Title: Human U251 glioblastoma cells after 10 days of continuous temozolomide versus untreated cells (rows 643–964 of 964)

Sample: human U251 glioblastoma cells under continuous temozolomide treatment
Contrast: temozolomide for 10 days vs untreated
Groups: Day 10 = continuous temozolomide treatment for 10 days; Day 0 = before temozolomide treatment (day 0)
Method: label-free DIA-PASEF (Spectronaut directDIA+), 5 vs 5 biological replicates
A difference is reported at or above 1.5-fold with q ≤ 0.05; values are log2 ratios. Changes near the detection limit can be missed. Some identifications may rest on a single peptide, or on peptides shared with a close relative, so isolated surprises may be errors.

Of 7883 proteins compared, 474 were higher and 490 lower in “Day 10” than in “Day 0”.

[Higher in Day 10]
RRM2: +0.7, 5/5 agree; DPH7: +0.7, 5/5 agree; IDUA: +0.7, 4/5 agree; TNC: +0.7, 5/5 agree; ISG15: +0.7, 5/5 agree; POFUT2: +0.7, 5/5 agree; SGSH: +0.7, 5/5 agree; DNAJB11: +0.7, 5/5 agree; TMEM109: +0.7, 4/5 agree; BRSK2: +0.7, 5/5 agree; RDH13: +0.7, 5/5 agree; GBA1: +0.7, 5/5 agree; MRM2: +0.7, 5/5 agree; FECH: +0.7, 5/5 agree; CROT: +0.7, 5/5 agree; ACBD5: +0.7, 5/5 agree; MECP2: +0.7, 5/5 agree.
DNLZ: +0.7, 4/5 agree; CCNK: +0.7, 5/5 agree; IQANK1: +0.7, 5/5 agree; SLC39A1: +0.7, 5/5 agree; ATP2B1: +0.7, 5/5 agree; GSTM2: +0.7, 5/5 agree; RPS6KB1: +0.7, 5/5 agree; ZFYVE19: +0.7, 5/5 agree; MFF: +0.7, 5/5 agree; WARS1: +0.7, 5/5 agree; SRGAP1: +0.7, 5/5 agree; CST3: +0.7, 5/5 agree; ECH1: +0.7, 5/5 agree; BCLAF3: +0.7, 5/5 agree; MGAT4B: +0.7, 5/5 agree; ALCAM: +0.7, 5/5 agree; CLK4: +0.7, 5/5 agree.
C1QBP: +0.7, 5/5 agree; ATRN: +0.7, 5/5 agree; DBT: +0.7, 5/5 agree; MTFR2: +0.7, 5/5 agree; TMEM70: +0.7, 5/5 agree; IRS2: +0.7, 5/5 agree; USP11: +0.7, 5/5 agree; AKAP12: +0.7, 5/5 agree; GDPGP1: +0.7, 5/5 agree; KSR1: +0.6, 5/5 agree; SIAE: +0.6, 5/5 agree; SLC7A6: +0.6, 5/5 agree; FKBP5: +0.6, 5/5 agree; PPP2R3C: +0.6, 5/5 agree; STOML2: +0.6, 5/5 agree; TCIRG1: +0.6, 5/5 agree; UBE2L6: +0.6, 5/5 agree.
SLC25A18: +0.6, 5/5 agree; HLA-F: +0.6, 5/5 agree; PUS1: +0.6, 5/5 agree; DLGAP4: +0.6, 5/5 agree; RHBDD3: +0.6, 5/5 agree; ENPP4: +0.6, 5/5 agree; TRPM7: +0.6, 5/5 agree; SLC25A32: +0.6, 5/5 agree; MAN2B2: +0.6, 5/5 agree; SH3BGRL3: +0.6, 5/5 agree; TRMU: +0.6, 5/5 agree; ATAD1: +0.6, 5/5 agree; NPC1: +0.6, 5/5 agree; PML: +0.6, 5/5 agree; TMED4: +0.6, 5/5 agree; MYLK: +0.6, 5/5 agree; SYTL2: +0.6, 4/4 agree.
SDR39U1: +0.6, 5/5 agree; UAP1: +0.6, 5/5 agree; OGDH: +0.6, 5/5 agree; PRKAR1B: +0.6, 5/5 agree; STON2: +0.6, 5/5 agree; SKA2: +0.6, 5/5 agree; PAFAH1B3: +0.6, 5/5 agree; NNMT: +0.6, 5/5 agree; NUDT18: +0.6, 5/5 agree; DNAAF2: +0.6, 5/5 agree; GORAB: +0.6, 5/5 agree; TRMT11: +0.6, 5/5 agree; E2F8: +0.6, 4/4 agree; CTSH: +0.6, 5/5 agree; LRRC1: +0.6, 5/5 agree; PKD2: +0.6, 4/4 agree; ABHD6: +0.6, 5/5 agree.
ACTN1: +0.6, 5/5 agree; RAB3B: +0.6, 5/5 agree; IDH3B: +0.6, 5/5 agree; ACYP2: +0.6, 5/5 agree; TRIP10: +0.6, 5/5 agree; PNPLA2: +0.6, 5/5 agree; ERICH1: +0.6, 5/5 agree; FLNC: +0.6, 5/5 agree; PLEKHO2: +0.6, 5/5 agree; STARD3NL: +0.6, 5/5 agree; S100A2: +0.6, 5/5 agree; MRM1: +0.6, 5/5 agree; LAMTOR2: +0.6, 5/5 agree; SHANK3: +0.6, 5/5 agree; FTL: +0.6, 5/5 agree; PITPNA: +0.6, 5/5 agree; MEAF6: +0.6, 5/5 agree.
RGS19: +0.6, 4/5 agree; MYBL2: +0.6, 5/5 agree; BAD: +0.6, 4/5 agree; DGKA: +0.6, 5/5 agree; UQCRB: +0.6, 5/5 agree; NIP7: +0.6, 5/5 agree; HOMER3: +0.6, 5/5 agree; CHP1: +0.6, 5/5 agree; YARS2: +0.6, 5/5 agree; LMBRD2: +0.6, 5/5 agree; PTPRE: +0.6, 5/5 agree; PSEN2: +0.6, 5/5 agree; CANX: +0.6, 5/5 agree; SSBP1: +0.6, 5/5 agree; DHTKD1: +0.6, 5/5 agree; CDCA3: +0.6, 5/5 agree; PIGBOS1: +0.6, 5/5 agree.
ANXA11: +0.6, 5/5 agree; NUCB2: +0.6, 5/5 agree; SPCS1: +0.6, 5/5 agree; STX7: +0.6, 5/5 agree; TMSB15A/TMSB15B/TMSB15C: +0.6, 5/5 agree; CHKA: +0.6, 4/5 agree; TVP23C/TVP23B: +0.6, 5/5 agree; SLC25A29: +0.6, 4/5 agree; S100A11: +0.6, 5/5 agree; MTFMT: +0.6, 5/5 agree; MANEA: +0.6, 5/5 agree; PDP1: +0.6, 5/5 agree; CYB561A3: +0.6, 5/5 agree; FLOT2: +0.6, 5/5 agree; TAPBP: +0.6, 5/5 agree; CKAP2: +0.6, 5/5 agree; GBP2: +0.6, 5/5 agree.
SAMD9L: +0.6, 5/5 agree; HYAL2: +0.6, 5/5 agree; SCAMP4: +0.6, 5/5 agree; NDUFA1: +0.6, 5/5 agree; NCEH1: +0.6, 5/5 agree; TSPYL2: +0.6, 5/5 agree; TRMT5: +0.6, 5/5 agree; UFSP2: +0.6, 5/5 agree; GLA: +0.6, 5/5 agree; ATL3: +0.6, 5/5 agree; TNPO2: +0.6, 5/5 agree; SPRYD4: +0.6, 5/5 agree.

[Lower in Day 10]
SEMA4D: -0.7, 4/4 agree; DNMT3A: -0.7, 5/5 agree; RYBP: -0.7, 4/5 agree; ADAM15: -0.7, 5/5 agree; FANCD2: -0.7, 5/5 agree; NEBL: -0.7, 5/5 agree; POLR2F: -0.7, 5/5 agree; DHCR7: -0.7, 5/5 agree; COX7A2: -0.7, 5/5 agree; PCBP4: -0.7, 5/5 agree; CAMKMT: -0.7, 5/5 agree; SMARCAL1: -0.7, 5/5 agree; STEAP3: -0.7, 5/5 agree; ABLIM1: -0.7, 5/5 agree; CD151: -0.7, 5/5 agree; TMEM50B: -0.7, 5/5 agree; LAMB2: -0.7, 5/5 agree; GLG1: -0.7, 5/5 agree; H2AC11/H2AC7/H2AC20/…: -0.7, 5/5 agree; PANK3: -0.7, 5/5 agree; MAZ: -0.7, 5/5 agree; GPC4: -0.7, 5/5 agree; AMFR: -0.7, 5/5 agree; GSTZ1: -0.7, 5/5 agree.
ZBTB11: -0.7, 5/5 agree; ELOVL1: -0.7, 5/5 agree; TLK1: -0.7, 5/5 agree; RBM7: -0.7, 5/5 agree; PCMTD1: -0.7, 5/5 agree; RBM24/RBM38: -0.7, 5/5 agree; RACK1: -0.7, 5/5 agree; ZNF362: -0.7, 5/5 agree; SAP30BP: -0.7, 5/5 agree; GATD1: -0.7, 5/5 agree; RNH1: -0.7, 5/5 agree; TSPAN9: -0.7, 4/4 agree; ARSB: -0.7, 5/5 agree; STAT3: -0.7, 5/5 agree; MMTAG2: -0.7, 5/5 agree; FUCA2: -0.7, 4/5 agree; DAZAP1: -0.7, 5/5 agree; VHL: -0.7, 5/5 agree; NDUFAF7: -0.7, 5/5 agree; BUD31: -0.7, 5/5 agree; MANSC1: -0.7, 5/5 agree; GADD45GIP1: -0.7, 4/5 agree; IER3IP1: -0.7, 5/5 agree; CYTH3: -0.7, 5/5 agree.
TNS3: -0.7, 5/5 agree; CSRP2: -0.7, 5/5 agree; LRRC8D: -0.7, 5/5 agree; STMN1: -0.7, 5/5 agree; ANP32E: -0.7, 5/5 agree; PLEKHA7: -0.7, 5/5 agree; MRPL35: -0.7, 5/5 agree; PCDHGC3: -0.7, 5/5 agree; RSBN1L: -0.7, 5/5 agree; MMS22L: -0.7, 4/5 agree; NUDT16L1: -0.7, 5/5 agree; AGRN: -0.7, 5/5 agree; METTL5: -0.7, 5/5 agree; COX18: -0.7, 5/5 agree; PRMT7: -0.7, 5/5 agree; SLC2A12: -0.7, 5/5 agree; IPO4: -0.7, 5/5 agree; CDC42EP1: -0.7, 5/5 agree; KYAT3: -0.7, 5/5 agree; SLC22A23: -0.7, 5/5 agree; EHF: -0.7, 5/5 agree; CDCA7L: -0.7, 5/5 agree; SSBP3: -0.7, 5/5 agree; GCA: -0.7, 5/5 agree.
CEBPB: -0.7, 5/5 agree; VEZF1: -0.7, 5/5 agree; TYK2: -0.7, 5/5 agree; SORBS3: -0.7, 5/5 agree; AIMP2: -0.7, 5/5 agree; RBM5: -0.7, 5/5 agree; LSM14B: -0.7, 5/5 agree; HABP4: -0.7, 5/5 agree; TBL1XR1: -0.7, 5/5 agree; NOB1: -0.7, 5/5 agree; DNMT1: -0.6, 5/5 agree; PNKP: -0.6, 5/5 agree; SARM1: -0.6, 5/5 agree; KCMF1: -0.6, 5/5 agree; TOGARAM2: -0.6, 5/5 agree; GNG2: -0.6, 5/5 agree; DEPTOR: -0.6, 5/5 agree; CYP4F2: -0.6, 5/5 agree; ATXN7L3B: -0.6, 5/5 agree; PDK1: -0.6, 5/5 agree; SRBD1: -0.6, 5/5 agree; TNS2: -0.6, 5/5 agree; MAGEA2/MAGEA6: -0.6, 5/5 agree; ALDOC: -0.6, 5/5 agree.
MFSD2A: -0.6, 5/5 agree; TTC7A: -0.6, 5/5 agree; RPS12: -0.6, 5/5 agree; MAML2: -0.6, 5/5 agree; NHEJ1: -0.6, 5/5 agree; RAD54B: -0.6, 5/5 agree; MRPL57: -0.6, 5/5 agree; RTL8C: -0.6, 5/5 agree; GLYR1: -0.6, 5/5 agree; NFU1: -0.6, 5/5 agree; SF3B3: -0.6, 5/5 agree; DR1: -0.6, 4/5 agree; KDM4C: -0.6, 5/5 agree; C9orf78: -0.6, 5/5 agree; PJA2: -0.6, 5/5 agree; SH3KBP1: -0.6, 5/5 agree; TRPS1: -0.6, 5/5 agree; CRIP2: -0.6, 5/5 agree; C1QL1: -0.6, 5/5 agree; ING1: -0.6, 5/5 agree; DDX31: -0.6, 5/5 agree; CNN2: -0.6, 5/5 agree; CEP135: -0.6, 4/4 agree; HPRT1: -0.6, 5/5 agree.
FAU: -0.6, 5/5 agree; CD320: -0.6, 4/5 agree; GEMIN8: -0.6, 5/5 agree; NUBP2: -0.6, 5/5 agree; COG8: -0.6, 5/5 agree; RGP1: -0.6, 5/5 agree; GNAI3: -0.6, 4/5 agree; WRAP73: -0.6, 5/5 agree; TREX1: -0.6, 4/4 agree; PGLS: -0.6, 5/5 agree; MAPK12: -0.6, 4/5 agree; TRIM65: -0.6, 5/5 agree; ZNF512: -0.6, 5/5 agree; SLC27A1: -0.6, 5/5 agree; SUSD2: -0.6, 5/5 agree; DVL1/DVL1P1: -0.6, 5/5 agree; SARNP: -0.6, 5/5 agree; ANAPC16: -0.6, 5/5 agree; TFB1M: -0.6, 5/5 agree; FGF2: -0.6, 5/5 agree; PKP2: -0.6, 5/5 agree; NUFIP1: -0.6, 5/5 agree; TXNDC5: -0.6, 5/5 agree; MAP3K4: -0.6, 5/5 agree.
PTK7: -0.6, 5/5 agree; ASAP3: -0.6, 5/5 agree; PCNX4: -0.6, 4/5 agree; YIF1B: -0.6, 5/5 agree; FIBP: -0.6, 5/5 agree; ITGA4: -0.6, 5/5 agree; SEC61A2: -0.6, 4/5 agree; CFL1: -0.6, 5/5 agree; EFHD2: -0.6, 5/5 agree; TSEN34: -0.6, 5/5 agree; UAP1L1: -0.6, 5/5 agree; PPP1CB: -0.6, 5/5 agree; GGPS1: -0.6, 4/5 agree; AGPAT2: -0.6, 5/5 agree; KANSL1: -0.6, 5/5 agree; FPGT: -0.6, 5/5 agree; DIP2A: -0.6, 5/5 agree; TLE1: -0.6, 5/5 agree; RHBDD2: -0.6, 5/5 agree; C2CD5: -0.6, 5/5 agree; TCP1: -0.6, 5/5 agree; MFSD6: -0.6, 5/5 agree; RSBN1: -0.6, 5/5 agree; TMEM214: -0.6, 5/5 agree.
MTSS2: -0.6, 5/5 agree; MPHOSPH10: -0.6, 5/5 agree; XRCC1: -0.6, 5/5 agree; C6orf89: -0.6, 5/5 agree; NEPRO: -0.6, 5/5 agree; AIF1L: -0.6, 5/5 agree.